# Afap1 – Actin filament-associated protein 1 in Mus musculus [Q80YS6]

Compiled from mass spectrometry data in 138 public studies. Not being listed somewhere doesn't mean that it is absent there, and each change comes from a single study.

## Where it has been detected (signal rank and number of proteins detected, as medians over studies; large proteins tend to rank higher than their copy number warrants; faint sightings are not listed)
* cortical astrocytes | #930 of 6500 (1 study)
* glomeruli | #1300 of 9700 (1 study)
* primary neurons | #1500 of 9200 (1 study)
* podocytes | #1300 of 5500 (2 studies, 690 to 1900)
* cortical neurons | #1300 of 5200 (8 studies, middle half 1200 to 1900)
* tenocytes | #1500 of 6200 (1 study)
* kidney glomerulus | #1900 of 8800 (1 study)
* LM3 cells | #1600 of 5800 (1 study)
* calvarial osteoblasts | #1500 of 4800 (1 study)
* cortical neurons (Mus musculus with West Nile virus) | #1600 of 4800 (1 study)
* fibroblasts | #2100 of 7900 (1 study)
* gonadal white adipocytes | #2200 of 7600 (1 study)
* lymph node fibroblastic reticular cells | #1300 of 2800 (1 study)
* hippocampal neurons | #2200 of 7300 (2 studies, 1900 to 2500)
* kidney medullary cells | #1700 of 4200 (1 study)
* mixed forebrain culture | #1500 of 3300 (1 study)
* mesangial cells | #1700 of 3500 (1 study)
* pericytes | #2000 of 5000 (1 study)
* aortic root | #1400 of 2400 (1 study)
* embryo head | #2600 of 7400 (1 study)
* cardiac outflow tract | #2400 of 6200 (1 study)
* skin fibroblasts | #2200 of 5400 (1 study)
* glomerulus | #2400 of 6300 (3 studies, 2100 to 2800)
* NIH-3T3 cells | #2400 of 5700 (3 studies, 1100 to 4400)
* embryonic fibroblasts | #2600 of 6600 (14 studies, middle half 1900 to 2800)
* thoracic aorta | #2800 of 7900 (1 study)
* C2C12 myotubes | #2400 of 5400 (2 studies, 1500 to 3200)
* lung fibroblasts | #2800 of 7100 (1 study)
* mIMCD-3 cells | #2400 of 5100 (2 studies, 1900 to 2800)
* brain | #2900 of 7500 (7 studies, 2200 to 5900)
* circle of Willis | #2200 of 4000 (1 study)
* primary myoblasts | #2600 of 5000 (2 studies)
* iKras PDAC cells | #2600 of 5100 (1 study)
* cultured hippocampal neurons | #2500 of 4400 (1 study)
* subcutaneous white adipose tissue | #3000 of 6100 (3 studies, 2800 to 4100)
* lung | #3600 of 8400 (5 studies, 1200 to 4700)
* C2C12 cells | #3100 of 6100 (2 studies, 2600 to 3600)
* cortico-hippocampal neurons | #2500 of 4000 (1 study)
* alveolar macrophages | #2500 of 4000 (1 study)
* muscle stem cells | #3100 of 5800 (2 studies, 2800 to 3300)
* mini-oocytes | #3200 of 6000 (1 study)
* spinal cord neural stem cells | #3000 of 5400 (1 study)
* small cell lung cancer cells | #3100 of 5700 (1 study)
* NSC-34 cells | #3300 of 6300 (1 study)
* LLC cells | #3100 of 5500 (1 study)
* GT1-7 cells | #2700 of 4200 (1 study)
* colon epithelial cells | #2900 of 4700 (1 study)
* E0771 cells | #3300 of 6000 (1 study)
* sciatic nerve | #3700 of 7000 (3 studies, 3000 to 4200)
* striatum | #4100 of 8800 (1 study)
* neocortex | #3200 of 5100 (1 study)
* cerebral cortex | #4000 of 7800 (2 studies, 2600 to 5300)
* ML-1 cells | #3800 of 7000 (1 study)
* subcutaneous adipose tissue | #4400 of 8700 (1 study)
* hippocampus | #4200 of 7700 (3 studies, 3800 to 5800)
* brown adipose tissue | #3900 of 6600 (2 studies, 2800 to 4900)
* gonadal adipose tissue | #3800 of 6400 (1 study)
* B16-F10 cells | #4200 of 7400 (1 study)
* embryonic cerebral cortex | #3900 of 6200 (2 studies, 3700 to 4000)
* ovary | #4100 of 6900 (2 studies, 3200 to 5000)
* embryonic stem cells | #4300 of 7200 (3 studies, 3900 to 4600)
* stomach | #4500 of 8000 (2 studies, 4200 to 4800)
* lung adenocarcinoma cells | #3800 of 5500 (1 study)
* visceral adipose tissue | #4700 of 8700 (1 study)
* kidney | #4200 of 6600 (5 studies, 3300 to 4600)
* kidney tubules | #4100 of 6100 (2 studies, 3700 to 4400)
* cerebellum | #4300 of 6600 (3 studies, 3900 to 4600)
* spleen | #4300 of 6600 (1 study)
* spinal cord stem cell cultures | #5100 of 7700 (1 study)
* colon | #5700 of 9400 (2 studies, 5500 to 6000)
* BV-2 cells | #5600 of 8100 (1 study)
* liver | #6600 of 11000 (1 study)

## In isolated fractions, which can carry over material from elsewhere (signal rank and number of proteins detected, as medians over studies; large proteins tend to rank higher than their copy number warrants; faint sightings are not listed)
* frontal cortex, synaptosomes | #510 of 3100 (1 study)

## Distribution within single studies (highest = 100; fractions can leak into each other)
* mesangial cells 100, podocytes 71, glomerular endothelial cells 17
* kidney 100, brain 58, liver 39
* sciatic nerve 100, dorsal root ganglion 28, dorsal spinal cord 14, paw skin 14
* fractions of 4T1 cells: large extracellular vesicles 100, blebbisomes 93, 2800 g pellet 53, small extracellular vesicles 43, down to motile vesicles 24

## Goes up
* Compound 27 Elovl1 inhibitor (7 days) vs vehicle, in membrane fraction of bone marrow cells from INR leukemic mice co-cultured with bone marrow endothelial cells: 1.8-fold (n=3)
* sorafenib vs DMSO, in C2C12 mouse myotubes: 1.7-fold (n=3)
* FOXK1 overexpression vs empty vector, both activated with CD3/CD28 for 48 h, in primary CD4+ T cells from mice transduced with a Foxk1 vector vs primary CD4+ T cells from mice transduced with an empty vector: 2.7-fold (n=4)
* wild-type C. rodentium-attached cells (6 dpi) vs uninfected, in EpCAM+ colonic epithelial cells sorted from distal colon of C57BL/6 mice: 1.5-fold (n=3)
* CRM12 C. rodentium-attached cells (6 dpi) vs uninfected, in EpCAM+ colonic epithelial cells sorted from distal colon of C57BL/6 mice: 1.5-fold (n=3)
* CYLD-deficient vs wild-type, day 3 of reprogramming, in mouse embryonic fibroblasts and early iPSC colonies during reprogramming with Yamanaka factors: 2-fold (n=3)
* 2i + LIF medium vs serum + LIF medium, in 46C mouse embryonic stem cells: 1.8-fold (n=2)
* Lsd1 knockout vs wild type, in mouse CCE embryonic stem cells: 1.4-fold (n=4)
* 50 nM rapamycin (40 h) vs DMSO in Elp3 knockout cells, in mouse EPP2 pancreatic cancer cells with doxycycline-induced Cas9: 1.5-fold (n=5)
* sepsis-associated acute kidney injury vs sepsis without kidney injury, both 24 h after LPS, in kidney of adult male C57BL/6 mice: 1.6-fold (n=6)
* 32 °C vs 37 °C, both in 350 mOsm/l medium, in quiescent primary lung fibroblasts from mice, grown to confluence in culture: 1.4-fold (n=2)
* tirapazamine-resistant subline (kept in 5 µM tirapazamine) vs parental line, in mouse MH22a hepatoma cells: 1.6-fold (n=3)
* Tmed6 knockdown vs control, in mouse MIN6 pancreatic beta-cells: 1.7-fold (n=4)
* E15.5 vs E14, in neocortex lysate of CD-1 mice: 3.4-fold (n=3)

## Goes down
* 4 weeks vs 1 week of age, in brain of C57BL/6J mice: 1.9-fold (n=9)
* oxaliplatin (50 uM, 48 h) vs vehicle, in cultured dorsal root ganglion explants of adult wild-type mice: 1.5-fold (n=4)
* oxaliplatin (25 uM, 48 h) vs vehicle, in cultured dorsal root ganglion explants of adult wild-type mice: 1.6-fold (n=4)
* day 3 vs day 0 of reprogramming, wild-type, in mouse embryonic fibroblasts and early iPSC colonies during reprogramming with Yamanaka factors: 3.4-fold (n=3)
* day 3 vs day 0 of reprogramming, CYLD-deficient, in mouse embryonic fibroblasts and early iPSC colonies during reprogramming with Yamanaka factors: 2.2-fold (n=3)
* Lonp1 siRNA knockdown (48 h) vs non-targeting siRNA, in immortalized mouse embryonic fibroblasts: 1.5-fold (n=3)
* 72 h of epiblast-like cell induction vs untreated, in mouse embryonic stem cells (E14TG2a) differentiated towards epiblast-like cells: 1.8-fold (n=4)
* wild-type LSD1 rescue vs Lsd1 knockout, in mouse CCE embryonic stem cells: 1.4-fold (n=4)
* catalytic-mutant LSD1 (A540E/K662A) rescue vs Lsd1 knockout, in mouse CCE embryonic stem cells: 1.5-fold (n=4)
* 48 h vs 0 h, in mouse embryonic stem cell-derived gastruloids: quantified only in 0 h (n=3)
* 72 h vs 0 h, in mouse embryonic stem cell-derived gastruloids: quantified only in 0 h (n=3)
* 96 h vs 0 h, in mouse embryonic stem cell-derived gastruloids: quantified only in 0 h (n=3)
* 120 h vs 0 h, in mouse embryonic stem cell-derived gastruloids: 3.4-fold (n=3)
* lanifibranor (30 mg/kg, 21 days) vs vehicle, in liver of female Lal-/- (lysosomal acid lipase-deficient) mice: 2.3-fold (n=4)
* osmotic stress (sucrose 450 mosm/L, 24 h) vs control medium, both Bpgm knockdown, in mouse embryonic fibroblast (MEF) cells: 2.4-fold (n=5)

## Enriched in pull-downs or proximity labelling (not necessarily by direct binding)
* Myc-BirA*-TRIM9 deltaRING pull-down vs Myc-BirA* alone, in streptavidin pull-downs of biotinylated proteins from cultured mouse embryonic cortical neurons: 3.7-fold (n=2)

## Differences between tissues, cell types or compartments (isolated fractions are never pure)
* MoVes vs large EVs, in extracellular vesicles from mouse 4T1 breast cancer cells: 4.8-fold lower (n=3)
* kidney vs brain, in Mus musculus: 1.7-fold higher (n=2)
* mesangial cells vs endothelial cells, in Mus musculus: 6.1-fold higher (n=5)
* podocytes vs endothelial cells, in Mus musculus: 4.2-fold higher (n=5)

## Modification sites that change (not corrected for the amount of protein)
* S259 phosphorylation (Q80YS6): 32 °C vs 37 °C, both in 350 mOsm/l medium, in quiescent primary lung fibroblasts from mice, grown to confluence in culture: 2.1-fold higher (n=2)
* S283 phosphorylation (Q80YS6): 32 °C vs 37 °C, both in 350 mOsm/l medium, in quiescent primary lung fibroblasts from mice, grown to confluence in culture: 2.2-fold higher (n=2)
* S284 phosphorylation (Q80YS6): chronic insulin vs untreated, both insulin-stimulated, in mouse 3T3-L1 adipocytes differentiated in culture: 6.7-fold lower (n=4)
* S284 phosphorylation (Q80YS6): dexamethasone vs untreated, both insulin-stimulated, in mouse 3T3-L1 adipocytes differentiated in culture: 28-fold lower (n=4)
* S284 phosphorylation (Q80YS6): 450 mOsm/l medium vs 350 mOsm/l control, both at 37 °C, in quiescent primary lung fibroblasts from mice, grown to confluence in culture: 1.3-fold lower (n=2)
* S284 phosphorylation (Q80YS6): 32 °C vs 37 °C, both in 350 mOsm/l medium, in quiescent primary lung fibroblasts from mice, grown to confluence in culture: 2.4-fold higher (n=2)
* S284 phosphorylation (Q80YS6): Fgfr2 lacking exon 18 overexpression vs GFP, in mouse NMuMG mammary epithelial cells stably expressing the indicated construct: quantified only in Fgfr2-dE18 (n=4)
* S343 phosphorylation (Q80YS6): 32 °C vs 37 °C, both in 350 mOsm/l medium, in quiescent primary lung fibroblasts from mice, grown to confluence in culture: 2.1-fold higher (n=2)
* S344 phosphorylation (Q80YS6): 32 °C vs 37 °C, both in 350 mOsm/l medium, in quiescent primary lung fibroblasts from mice, grown to confluence in culture: 2-fold higher (n=2)
* S549 phosphorylation (Q80YS6): insulin (100 nM, 10 min) vs no insulin, in control cells, in mouse 3T3-L1 adipocytes differentiated in culture: 1.5-fold higher (n=6)
* S549 phosphorylation (Q80YS6): insulin (100 nM, 10 min) vs no insulin, in dexamethasone-treated cells, in mouse 3T3-L1 adipocytes differentiated in culture: 1.6-fold higher (n=4)
* S549 phosphorylation (Q80YS6): insulin (100 nM, 10 min) vs no insulin, in MPQ-treated cells, in mouse 3T3-L1 adipocytes differentiated in culture: 1.6-fold higher (n=4)
* S549 phosphorylation (Q80YS6): dexamethasone vs untreated, both insulin-stimulated, in mouse 3T3-L1 adipocytes differentiated in culture: 1.8-fold lower (n=4)
* S549 phosphorylation (Q80YS6): dexamethasone vs untreated, both unstimulated, in mouse 3T3-L1 adipocytes differentiated in culture: 1.9-fold lower (n=4)
* S549 phosphorylation (Q80YS6): pilocarpine-induced status epilepticus vs mock treatment, both 24 h after, diazepam given to both, in hippocampus of adult male C57BL/6N mice: 1.5-fold higher (n=4)
* S549 phosphorylation (Q80YS6): day 3 vs day 1 after plating, Erk1 R84H, in mouse NIH3T3 cell clones stably expressing human Erk1: 6.2-fold lower (n=3)
* S549 phosphorylation (Q80YS6): BVD-523 vs no inhibitor, wild-type Erk1, day 3, in mouse NIH3T3 cell clones stably expressing human Erk1: 4-fold lower (n=3)
* S549 phosphorylation (Q80YS6): BVD-523 vs no inhibitor, Erk1 R84S, day 3, in mouse NIH3T3 cell clones stably expressing human Erk1: 3.3-fold lower (n=3)
* S665 phosphorylation (Q80YS6): insulin stimulation vs no insulin, both untreated, in 3T3-L1 adipocytes differentiated in culture from fibroblasts: 3.4-fold lower (n=4)
* S665 phosphorylation (Q80YS6): insulin (100 nM, 10 min) vs no insulin, in control cells, in mouse 3T3-L1 adipocytes differentiated in culture: 4.6-fold lower (n=6)
* S665 phosphorylation (Q80YS6): insulin (100 nM, 10 min) vs no insulin, in dexamethasone-treated cells, in mouse 3T3-L1 adipocytes differentiated in culture: 3.5-fold lower (n=4)
* S665 phosphorylation (Q80YS6): insulin (100 nM, 10 min) vs no insulin, in MPQ-treated cells, in mouse 3T3-L1 adipocytes differentiated in culture: 5-fold lower (n=4)
* S665 phosphorylation (Q80YS6): dexamethasone vs untreated, both unstimulated, in mouse 3T3-L1 adipocytes differentiated in culture: 2.9-fold lower (n=4)
* S665 phosphorylation (Q80YS6): 32 °C vs 37 °C, both in 350 mOsm/l medium, in quiescent primary lung fibroblasts from mice, grown to confluence in culture: 1.9-fold higher (n=2)
* S665 phosphorylation (Q80YS6): BVD-523 vs no inhibitor, wild-type Erk1, day 3, in mouse NIH3T3 cell clones stably expressing human Erk1: 12-fold higher (n=3)
* S666 phosphorylation (Q80YS6): insulin (100 nM, 10 min) vs no insulin, in control cells, in mouse 3T3-L1 adipocytes differentiated in culture: 2.3-fold higher (n=6)
* S666 phosphorylation (Q80YS6): dexamethasone vs untreated, both insulin-stimulated, in mouse 3T3-L1 adipocytes differentiated in culture: 5.1-fold lower (n=4)
* S666 phosphorylation (Q80YS6): dexamethasone vs untreated, both unstimulated, in mouse 3T3-L1 adipocytes differentiated in culture: 3.3-fold lower (n=4)
* S666 and/or S669 phosphorylation (Q80YS6): 32 °C vs 37 °C, both in 350 mOsm/l medium, in quiescent primary lung fibroblasts from mice, grown to confluence in culture: 1.7-fold higher (n=2)
* S669 phosphorylation (Q80YS6): dexamethasone vs untreated, both insulin-stimulated, in mouse 3T3-L1 adipocytes differentiated in culture: 2.4-fold lower (n=4)
* S669 phosphorylation (Q80YS6): dexamethasone vs untreated, both unstimulated, in mouse 3T3-L1 adipocytes differentiated in culture: 2.9-fold lower (n=4)
* S669 phosphorylation (Q80YS6): 6 h of epiblast-like cell induction vs untreated, in mouse embryonic stem cells (E14TG2a) differentiated towards epiblast-like cells: 3.9-fold lower (n=4)
* S669 phosphorylation (Q80YS6): high KCl (56 mM, 5 min) vs low KCl (5.6 mM, 5 min), in cultured hippocampal neurons from mouse embryos (DIV21): 1.4-fold lower (n=4)
* S680 phosphorylation (Q80YS6): 32 °C vs 37 °C, both in 350 mOsm/l medium, in quiescent primary lung fibroblasts from mice, grown to confluence in culture: 2.5-fold higher (n=2)
* S688 phosphorylation (Q80YS6): dexamethasone vs untreated, both unstimulated, in mouse 3T3-L1 adipocytes differentiated in culture: 4.8-fold lower (n=4)
* S712 phosphorylation (Q80YS6): 4OHT induction of cRAF-ErT2 (2 h) vs non-induced, both with DMSO, in Erk1-knockout, Erk2-null mouse embryonic stem cells expressing analogue-sensitive Erk2 Q103A and inducible cRAF-ErT2: 1.8-fold lower (n=3)
* T295 phosphorylation (Q80YS6): 32 °C vs 37 °C, both in 350 mOsm/l medium, in quiescent primary lung fibroblasts from mice, grown to confluence in culture: 1.4-fold higher (n=2)
* T664 phosphorylation (Q80YS6): dexamethasone vs untreated, both unstimulated, in mouse 3T3-L1 adipocytes differentiated in culture: 4.2-fold lower (n=4)
* T687 phosphorylation (Q80YS6): dexamethasone vs untreated, both insulin-stimulated, in mouse 3T3-L1 adipocytes differentiated in culture: 17-fold lower (n=4)
* T687 phosphorylation (Q80YS6): dexamethasone vs untreated, both unstimulated, in mouse 3T3-L1 adipocytes differentiated in culture: 4.8-fold lower (n=4)
* Y354 phosphotyrosine (Q80YS6): Fgfr2 lacking exon 18 vs full-length Fgfr2, in mouse NMuMG mammary epithelial cells stably expressing the indicated construct: 1.8-fold lower (n=3)